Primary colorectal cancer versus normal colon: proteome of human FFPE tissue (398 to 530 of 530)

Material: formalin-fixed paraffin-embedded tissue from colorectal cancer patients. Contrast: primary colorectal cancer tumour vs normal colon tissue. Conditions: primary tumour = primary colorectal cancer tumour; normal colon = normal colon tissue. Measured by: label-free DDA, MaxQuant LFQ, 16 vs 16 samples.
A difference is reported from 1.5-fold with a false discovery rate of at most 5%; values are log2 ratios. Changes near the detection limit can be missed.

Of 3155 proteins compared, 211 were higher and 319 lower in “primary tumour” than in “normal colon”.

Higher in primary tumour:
- Heme oxygenase 2 (HMOX2); +0.6, 14/15 agree, q=0.01
- Peptidyl-prolyl cis-trans isomerase D (PPID); +0.6, 10/12 agree, q=0.007
- Beta-catenin-like protein 1 (CTNNBL1); +0.6, 10/11 agree, q=0.006
- Annexin A4 (ANXA4); +0.6, 16/16 agree, q=4e-05
- 60 kDa heat shock protein, mitochondrial (HSPD1); +0.6, 16/16 agree, q=8e-05
- Serine/threonine-protein phosphatase PGAM5, mitochondrial (PGAM5); +0.6, 10/12 agree, q=0.005
- Regulation of nuclear pre-mRNA domain-containing protein 1B (RPRD1B); +0.6, 12/13 agree, q=0.01
- N-alpha-acetyltransferase 15, NatA auxiliary subunit (NAA15); +0.6, 12/13 agree, q=0.005
- Adenosylhomocysteinase (AHCY); +0.6, 15/16 agree, q=0.0007
- Copine-1 (CPNE1); +0.6, 14/16 agree, q=0.01
- CYFIP-related Rac1 interactor B (CYRIB); +0.6, 16/16 agree, q=9e-05

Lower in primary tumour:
- Protein phosphatase 1 regulatory subunit 12A (PPP1R12A); -0.9, 13/16 agree, q=0.01
- HSPG2; -0.9, 13/16 agree, q=0.008
- Ceruloplasmin (CP); -0.9, 13/16 agree, q=0.008
- IGL@ protein (IGL@); -0.9, 14/16 agree, q=0.01
- Hemoglobin subunit delta (HBD); -0.8, 13/16 agree, q=0.04
- Calcium/calmodulin-dependent protein kinase type II subunit delta (CAMK2D); -0.8, 16/16 agree, q=9e-05
- NADH dehydrogenase [ubiquinone] 1 beta subcomplex subunit 3 (NDUFB3); -0.8, 9/10 agree, q=0.003
- Immunoglobulin heavy constant mu (IGHM); -0.8, 13/16 agree, q=0.008
- ATP-dependent 6-phosphofructokinase, muscle type (PFKM); -0.8, 14/16 agree, q=0.002
- Suppressor of tumorigenicity 14 protein (ST14); -0.8, 9/9 agree, q=0.0005
- Protein S100-A4 (S100A4); -0.8, 15/16 agree, q=0.0008
- Guanine nucleotide-binding protein subunit alpha-11 (GNA11); -0.8, 16/16 agree, q=7e-06
- Cytochrome b-c1 complex subunit 8 (UQCRQ); -0.8, 15/16 agree, q=0.0001
- ATP synthase F(0) complex subunit e, mitochondrial (ATP5ME); -0.8, 13/14 agree, q=0.0008
- Phosphoglucomutase-1 (PGM1); -0.8, 15/16 agree, q=0.0001
- Ras GTPase-activating-like protein IQGAP2 (IQGAP2); -0.8, 14/16 agree, q=0.04
- NADH dehydrogenase [ubiquinone] iron-sulfur protein 2, mitochondrial (NDUFS2); -0.8, 16/16 agree, q=5e-05
- Protein S100-A13 (S100A13); -0.8, 14/16 agree, q=0.03
- Cytochrome c oxidase subunit 6C (COX6C); -0.8, 13/14 agree, q=0.002
- BTB/POZ domain-containing protein KCTD12 (KCTD12); -0.8, 14/16 agree, q=0.006
- Carboxypeptidase (B3KW79); -0.8, 10/13 agree, q=0.01
- Medium-chain specific acyl-CoA dehydrogenase, mitochondrial (ACADM); -0.8, 15/16 agree, q=0.0006
- Carboxypeptidase Q (CPQ); -0.8, 6/6 agree, q=0.005
- NADH dehydrogenase [ubiquinone] flavoprotein 2, mitochondrial (NDUFV2); -0.8, 16/16 agree, q=0.0005
- Vitamin D-binding protein (GC); -0.8, 12/16 agree, q=0.03
- Branched-chain-amino-acid aminotransferase, mitochondrial (BCAT2); -0.8, 12/15 agree, q=0.02
- Ribosomal protein S6 kinase alpha-1 (RPS6KA1); -0.8, 11/11 agree, q=0.003
- Cytochrome b-c1 complex subunit Rieske, mitochondrial (UQCRFS1); -0.8, 15/15 agree, q=3e-05
- Methylmalonate-semialdehyde/malonate-semialdehyde dehydrogenase [acylating], mitochondrial (ALDH6A1); -0.8, 13/16 agree, q=0.0006
- VPS35 endosomal protein-sorting factor-like (VPS35L); -0.8, 6/8 agree, q=0.03
- Legumain (LGMN); -0.8, 9/11 agree, q=0.02
- Alpha-1-antitrypsin (SERPINA1); -0.8, 13/16 agree, q=0.02
- Glycogen debranching enzyme (AGL); -0.8, 15/16 agree, q=0.002
- Keratin, type I cytoskeletal 20 (KRT20); -0.8, 13/15 agree, q=0.02
- Electrogenic aspartate/glutamate antiporter SLC25A12, mitochondrial (SLC25A12); -0.8, 13/16 agree, q=0.04
- cAMP-dependent protein kinase catalytic subunit beta (PRKACB); -0.8, 13/16 agree, q=0.002
- Alpha-adducin (ADD1); -0.8, 16/16 agree, q=8e-05
- ATP synthase peripheral stalk subunit b, mitochondrial (ATP5PB); -0.8, 16/16 agree, q=4e-05
- Complement C3 (C3); -0.8, 12/16 agree, q=0.01
- Protein FAM162A (FAM162A); -0.8, 15/16 agree, q=0.0003
- Succinate--CoA ligase [GDP-forming] subunit beta, mitochondrial (SUCLG2); -0.8, 14/16 agree, q=0.002
- NADH dehydrogenase [ubiquinone] iron-sulfur protein 7, mitochondrial (NDUFS7); -0.8, 13/14 agree, q=0.0004
- LLGL scribble cell polarity complex component 2 (LLGL2); -0.8, 12/12 agree, q=0.002
- Kinesin-like protein KIF13B (KIF13B); -0.7, 10/14 agree, q=0.03
- Thiol S-methyltransferase TMT1A (TMT1A); -0.7, 16/16 agree, q=0.0009
- Cytochrome b5 (CYB5A); -0.7, 15/16 agree, q=0.001
- cAMP-dependent protein kinase type I-alpha regulatory subunit (PRKAR1A); -0.7, 14/16 agree, q=0.002
- Guanine nucleotide-binding protein G(q) subunit alpha (GNAQ); -0.7, 13/15 agree, q=0.004
- Cytochrome c oxidase subunit 6A1, mitochondrial (COX6A1); -0.7, 8/9 agree, q=0.01
- UTP--glucose-1-phosphate uridylyltransferase (UGP2); -0.7, 15/16 agree, q=0.0008
- Heat shock 70 kDa protein 12A (HSPA12A); -0.7, 8/9 agree, q=0.02
- Methyl-CpG-binding protein 2 (MECP2); -0.7, 11/11 agree, q=0.003
- Peroxiredoxin-like 2A (PRXL2A); -0.7, 11/11 agree, q=0.001
- Mitochondrial carnitine/acylcarnitine carrier protein (SLC25A20); -0.7, 13/14 agree, q=0.004
- Acyl-coenzyme A thioesterase 2, mitochondrial (ACOT2); -0.7, 15/16 agree, q=0.0007
- Aconitate hydratase, mitochondrial (ACO2); -0.7, 15/16 agree, q=0.0003
- Succinate dehydrogenase [ubiquinone] iron-sulfur subunit, mitochondrial (SDHB); -0.7, 16/16 agree, q=0.0002
- Endonuclease domain-containing 1 protein (ENDOD1); -0.7, 10/11 agree, q=0.005
- NADH dehydrogenase [ubiquinone] 1 beta subcomplex subunit 9 (NDUFB9); -0.7, 13/15 agree, q=0.003
- Heparin cofactor 2 (SERPIND1); -0.7, 11/15 agree, q=0.04
- Phospholysine phosphohistidine inorganic pyrophosphate phosphatase (LHPP); -0.7, 11/14 agree, q=0.02
- Hemoglobin subunit alpha (HBA1); -0.7, 13/16 agree, q=0.02
- Ras-related protein Rab-5B (RAB5B); -0.7, 14/14 agree, q=0.0002
- Dehydrogenase/reductase SDR family member 6 (BDH2); -0.7, 14/16 agree, q=0.003
- NADH dehydrogenase [ubiquinone] 1 beta subcomplex subunit 6 (NDUFB6); -0.7, 8/8 agree, q=0.002
- Cathepsin S (CTSS); -0.7, 13/16 agree, q=0.02
- NADH-ubiquinone oxidoreductase chain 1 (ND1); -0.7, 8/10 agree, q=0.03
- Alpha-1-antichymotrypsin (SERPINA3); -0.7, 12/16 agree, q=0.03
- Nidogen-2 (NID2); -0.7, 12/16 agree, q=0.04
- Hemoglobin subunit beta (HBB); -0.7, 13/16 agree, q=0.02
- ATP synthase F(1) complex subunit alpha, mitochondrial (ATP5F1A); -0.7, 16/16 agree, q=4e-05
- Propionyl-CoA carboxylase alpha chain, mitochondrial (PCCA); -0.7, 13/15 agree, q=0.003
- ATP synthase peripheral stalk subunit OSCP, mitochondrial (ATP5PO); -0.7, 16/16 agree, q=5e-05
- Propionyl-CoA carboxylase beta chain, mitochondrial (PCCB); -0.7, 14/16 agree, q=0.001
- 4-trimethylaminobutyraldehyde dehydrogenase (ALDH9A1); -0.7, 16/16 agree, q=4e-05
- NADH dehydrogenase [ubiquinone] flavoprotein 1, mitochondrial (NDUFV1); -0.7, 16/16 agree, q=0.0001
- ATP synthase F(1) complex subunit beta, mitochondrial (ATP5F1B); -0.7, 16/16 agree, q=5e-05
- Myosin regulatory light polypeptide 9 (MYL9); -0.7, 12/16 agree, q=0.01
- NADH dehydrogenase [ubiquinone] 1 alpha subcomplex subunit 9, mitochondrial (NDUFA9); -0.7, 15/16 agree, q=0.0005
- Fatty acid-binding protein 5 (FABP5); -0.7, 12/16 agree, q=0.02
- Myristoylated alanine-rich C-kinase substrate (MARCKS); -0.7, 14/15 agree, q=0.001
- NADH dehydrogenase [ubiquinone] 1 alpha subcomplex subunit 12 (NDUFA12); -0.7, 14/15 agree, q=0.005
- Histone H2B type 1-A (H2BC1); -0.7, 7/8 agree, q=0.03
- Catalase (CAT); -0.7, 14/16 agree, q=0.002
- Endothelial protein C receptor (PROCR); -0.7, 6/6 agree, q=0.03
- Mitochondrial pyruvate carrier 2 (MPC2); -0.7, 10/13 agree, q=0.02
- EH domain-containing protein 1 (EHD1); -0.7, 14/16 agree, q=0.01
- Cytochrome c oxidase subunit 4 isoform 1, mitochondrial (COX4I1); -0.7, 15/16 agree, q=0.001
- Cathepsin Z (CTSZ); -0.7, 13/15 agree, q=0.007
- Epididymis luminal protein 213 (HEL-213); -0.7, 12/16 agree, q=0.04
- Prenylcysteine oxidase 1 (PCYOX1); -0.7, 14/16 agree, q=0.0006
- Antithrombin-III (SERPINC1); -0.7, 12/16 agree, q=0.01
- Shootin-1 (SHTN1); -0.6, 9/11 agree, q=0.02
- NADH dehydrogenase [ubiquinone] iron-sulfur protein 4, mitochondrial (NDUFS4); -0.6, 9/11 agree, q=0.008
- Collagen alpha-1(XV) chain (COL15A1); -0.6, 12/16 agree, q=0.04
- Ubiquitin carboxyl-terminal hydrolase isozyme L1 (UCHL1); -0.6, 7/9 agree, q=0.04
- Calmodulin-3 (CALM3/CALM2/CALM1); -0.6, 14/16 agree, q=0.0008
- Gelsolin (GSN); -0.6, 14/16 agree, q=0.006
- ATP synthase peripheral stalk subunit d, mitochondrial (ATP5PD); -0.6, 15/16 agree, q=0.0002
- Estradiol 17-beta-dehydrogenase 11 (HSD17B11); -0.6, 12/15 agree, q=0.04
- Histone H2A.V (H2AZ2/H2AZ1); -0.6, 15/16 agree, q=0.0006
- Rab GDP dissociation inhibitor alpha (GDI1); -0.6, 13/15 agree, q=0.02
- DCC-interacting protein 13-alpha (APPL1); -0.6, 12/12 agree, q=0.001
- Laminin subunit beta-1 (LAMB1); -0.6, 13/16 agree, q=0.03
- Neuroblast differentiation-associated protein AHNAK (AHNAK); -0.6, 15/16 agree, q=0.003
- Ras-related protein Rab-4A (RAB4A); -0.6, 7/7 agree, q=0.01
- Synaptic vesicle membrane protein VAT-1 homolog (VAT1); -0.6, 13/16 agree, q=0.008
- Signal peptidase complex subunit 1 (SPCS1); -0.6, 9/9 agree, q=0.01
- Dihydropteridine reductase (QDPR); -0.6, 16/16 agree, q=0.007
- NADH dehydrogenase [ubiquinone] 1 alpha subcomplex subunit 10, mitochondrial (NDUFA10); -0.6, 16/16 agree, q=0.001
- Glutathione S-transferase LANCL1 (LANCL1); -0.6, 10/14 agree, q=0.01
- Choline transporter-like protein 1 (SLC44A1); -0.6, 11/13 agree, q=0.01
- Adapter SH3BGRL (SH3BGRL); -0.6, 15/16 agree, q=0.01
- NADH dehydrogenase [ubiquinone] 1 beta subcomplex subunit 10 (NDUFB10); -0.6, 12/14 agree, q=0.008
- Beta-arrestin-1 (ARRB1); -0.6, 15/15 agree, q=0.0007
- Aflatoxin B1 aldehyde reductase member 2 (AKR7A2); -0.6, 15/16 agree, q=0.0007
- Hydroxyacyl-coenzyme A dehydrogenase, mitochondrial (HADH); -0.6, 12/16 agree, q=0.006
- ATP synthase F(1) complex subunit gamma, mitochondrial (ATP5F1C); -0.6, 14/16 agree, q=0.001
- Adipogenesis regulatory factor (ADIRF); -0.6, 7/7 agree, q=0.03
- NADH dehydrogenase [ubiquinone] 1 beta subcomplex subunit 5, mitochondrial (NDUFB5); -0.6, 9/12 agree, q=0.03
- Flotillin-2 (FLOT2); -0.6, 14/16 agree, q=0.002
- Integrin beta-1 (ITGB1); -0.6, 14/16 agree, q=0.01